Mus musculus Scel, Sciellin [Q9EQG3]

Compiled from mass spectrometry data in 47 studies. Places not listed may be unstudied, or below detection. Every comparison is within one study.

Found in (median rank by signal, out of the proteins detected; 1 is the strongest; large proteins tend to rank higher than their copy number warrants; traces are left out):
  tear fluid | no. 410 of 1300 (2 studies, 300 to 530)
  saliva | no. 630 of 2700 (1 study)
  cornea | no. 380 of 1000 (2 studies, 190 to 570)
  skin | no. 1300 of 5400 (2 studies, 520 to 2100)
  paw skin | no. 1400 of 6900 (2 studies, 1400 to 1500)
  lung | no. 1400 of 5800 (17 studies, middle half 820 to 2000)
  lung fibroblasts | no. 1700 of 7100 (1 study)
  back skin | no. 1300 of 3600 (1 study)
  forepaw | no. 1400 of 3500 (1 study)
  MIN6 cells | no. 2200 of 8300 (1 study)
  cortical GFP-negative cells | no. 1800 of 4700 (1 study)
  glomeruli | no. 2600 of 9700 (1 study)
  mIMCD3 cells | no. 2200 of 5400 (1 study)
  stomach | no. 2600 of 7700 (3 studies, 2300 to 3200)
  lung tumor | no. 2300 of 5500 (1 study)
  MEF cells | no. 2900 of 5100 (1 study)
  nucleus pulposus | no. 2900 of 4300 (1 study)
  glomerulus | no. 4100 of 7400 (2 studies, 4100 to 4200)
  kidney | no. 4700 of 8600 (2 studies, 4500 to 4800)
  pancreatic cancer cells | no. 4200 of 7100 (1 study)
  liver | no. 4800 of 9000 (2 studies, 4300 to 5400)
  kidney glomerulus | no. 4800 of 8800 (1 study)
  podocytes | no. 4500 of 7400 (1 study)
  BV-2 cells | no. 5300 of 8100 (1 study)
  brain | no. 6500 of 11000 (1 study)

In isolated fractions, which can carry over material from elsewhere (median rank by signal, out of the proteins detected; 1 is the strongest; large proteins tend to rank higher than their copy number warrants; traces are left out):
  lung, nuclear extract | no. 1800 of 7400 (1 study)

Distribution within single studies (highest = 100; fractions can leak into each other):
  kidney 100, liver 76, brain 48
  stomach 100, lung 66
  paw skin 100

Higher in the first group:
  isolated glomeruli from kidneys of mice | nephrin immunization vs PBS control | 1.8× (n=6)
  kidney of C57BL/6J mice | 4 weeks vs 1 week of age | 1.9× (n=10)
  lungs of adult mice with doxycycline-inducible Nedd4-2 deletion in lung epithelial cells and littermate controls | pirfenidone vs vehicle in Nedd4-2 conditional knockout mice | 1.5× (n=8)
  RAW264.7-Dox-Cas9 mouse macrophage cells with Cas9 induced by doxycycline | Psmb7 knockout vs ROSA control knockout, both stimulated with LPS | 3× (n=3)

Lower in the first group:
  mouse embryonic fibroblasts and early iPSC colonies during reprogramming with Yamanaka factors | CYLD-deficient vs wild-type, day 4 of reprogramming | 1.7× (n=3)
  lungs of adult mice with doxycycline-inducible Nedd4-2 deletion in lung epithelial cells and littermate controls | Nedd4-2 conditional knockout vs control, both on vehicle food | 1.6× (n=8)
  lung tissue of mice | bleomycin-induced fibrosis at day 28 vs healthy day 0 | 2× (n=4)
  lung tissue of mice | bleomycin vs saline, in Vcan heterozygous mice | 2.9× (n=3)
  quiescent primary lung fibroblasts from mice, grown to confluence in culture | 450 mOsm/l medium vs 350 mOsm/l control, both at 37 °C | 1.4× (n=2)
  oocyte-like cells (mini-oocytes) induced in culture from mouse embryonic stem cells vs fully grown oocytes collected from ovaries of mice | 4F mini-oocytes (day 21) vs in vivo fully grown oocytes | quantified only in In vivo oocytes (n=3)
  oocyte-like cells (mini-oocytes) induced in culture from mouse embryonic stem cells vs fully grown oocytes collected from ovaries of mice | 8F mini-oocytes (day 21) vs in vivo fully grown oocytes | quantified only in In vivo oocytes (n=3)
  RAW264.7-Dox-Cas9 mouse macrophage cells with Cas9 induced by doxycycline | LPS vs untreated, in ROSA control knockout cells | 4× (n=3)
  back skin of adult mice | imiquimod with vehicle gel vs vehicle gel only | 2.1× (n=6)
  tears of adult female mice | corneal abrasion (18 h) vs basal, in Pax6+/+ mice | 2.3× (n=5)
  tears of adult female mice | corneal abrasion (18 h) vs basal, in Pax6+/- mutant mice | 1.5× (n=5)
  tears of adult male mice | corneal abrasion (18 h) vs basal, in Pax6+/+ mice | 2.1× (n=5)
  tears of adult male mice | corneal abrasion (18 h) vs basal, in Pax6+/- mutant mice | 1.8× (n=5)

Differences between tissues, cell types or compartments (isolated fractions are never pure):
  Mus musculus | GFP-positive interneurons vs GFP-negative cells, both sham | 3.6× lower (n=6)
  Mus musculus | kidney vs brain | 2× higher (n=2)
  Mus musculus | liver vs brain | 1.6× higher (n=2)

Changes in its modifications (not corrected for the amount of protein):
  S10 phosphorylation (Q9EQG3): quiescent primary lung fibroblasts from mice, grown to confluence in culture | 32 °C vs 37 °C, both in 350 mOsm/l medium | 1.6× lower (n=2)
  S10 phosphorylation (Q9EQG3): mouse NMuMG mammary epithelial cells stably expressing the indicated construct | full-length Fgfr2 overexpression vs GFP | 1.6× lower (n=4)
  S10 phosphorylation (Q9EQG3): mouse NMuMG mammary epithelial cells stably expressing the indicated construct | Fgfr2 lacking exon 18 overexpression vs GFP | quantified only in GFP control (n=4)
  S10 phosphorylation (Q9EQG3): mouse NMuMG mammary epithelial cells stably expressing the indicated construct | Fgfr2 lacking exon 18 vs full-length Fgfr2 | quantified only in Fgfr2-FL (n=4)
  S171 phosphorylation (Q9EQG3): mouse NMuMG mammary epithelial cells stably expressing the indicated construct | Fgfr2 lacking exon 18 overexpression vs GFP | quantified only in GFP control (n=4)
  S171 phosphorylation (Q9EQG3): mouse NMuMG mammary epithelial cells stably expressing the indicated construct | Fgfr2 lacking exon 18 vs full-length Fgfr2 | quantified only in Fgfr2-FL (n=4)
  S264 phosphorylation (Q9EQG3): quiescent primary lung fibroblasts from mice, grown to confluence in culture | 450 mOsm/l medium vs 350 mOsm/l control, both at 37 °C | 1.4× lower (n=2)
  S264 phosphorylation (Q9EQG3): mouse NMuMG mammary epithelial cells stably expressing the indicated construct | Fgfr2 lacking exon 18 overexpression vs GFP | 2.6× lower (n=4)
  S264 phosphorylation (Q9EQG3): mouse NMuMG mammary epithelial cells stably expressing the indicated construct | Fgfr2 lacking exon 18 vs full-length Fgfr2 | 2.3× lower (n=4)
  S264 phosphorylation (Q9EQG3): mouse NMuMG mammary epithelial cells stably expressing the indicated construct | Fgfr2 lacking exon 18 fused to Bicc1 vs full-length Fgfr2 fused to Bicc1 | 1.8× lower (n=3)
  S287 phosphorylation (Q9EQG3): quiescent primary lung fibroblasts from mice, grown to confluence in culture | 32 °C vs 37 °C, both in 350 mOsm/l medium | 1.9× lower (n=2)
  S343 phosphorylation (Q9EQG3): quiescent primary lung fibroblasts from mice, grown to confluence in culture | 450 mOsm/l medium vs 350 mOsm/l control, both at 37 °C | 2× lower (n=2)
  S343 phosphorylation (Q9EQG3): mouse NMuMG mammary epithelial cells stably expressing the indicated construct | Fgfr2 lacking exon 18 overexpression vs GFP | 2.2× lower (n=4)
  S343 phosphorylation (Q9EQG3): mouse NMuMG mammary epithelial cells stably expressing the indicated construct | Fgfr2 lacking exon 18 vs full-length Fgfr2 | 1.9× lower (n=4)
  S343 phosphorylation (Q9EQG3): mouse NMuMG mammary epithelial cells stably expressing the indicated construct | Fgfr2 lacking exon 18 fused to Bicc1 vs full-length Fgfr2 fused to Bicc1 | 1.8× lower (n=3)
  S67 phosphorylation (Q9EQG3): mouse NMuMG mammary epithelial cells stably expressing the indicated construct | Fgfr2 lacking exon 18 overexpression vs GFP | 2.2× lower (n=4)
  S67 phosphorylation (Q9EQG3): mouse NMuMG mammary epithelial cells stably expressing the indicated construct | Fgfr2 lacking exon 18 vs full-length Fgfr2 | 2× lower (n=4)
  S67 phosphorylation (Q9EQG3): mouse NMuMG mammary epithelial cells stably expressing the indicated construct | Fgfr2 lacking exon 18 fused to Bicc1 vs full-length Fgfr2 fused to Bicc1 | 2× lower (n=3)
  S90 phosphorylation (Q9EQG3): mouse NMuMG mammary epithelial cells stably expressing the indicated construct | Fgfr2 lacking exon 18 overexpression vs GFP | 2.1× lower (n=4)
  S90 phosphorylation (Q9EQG3): mouse NMuMG mammary epithelial cells stably expressing the indicated construct | Fgfr2 lacking exon 18 vs full-length Fgfr2 | 1.9× lower (n=4)
  S90 phosphorylation (Q9EQG3): mouse NMuMG mammary epithelial cells stably expressing the indicated construct | Fgfr2 lacking exon 18 fused to Bicc1 vs full-length Fgfr2 fused to Bicc1 | 1.9× lower (n=3)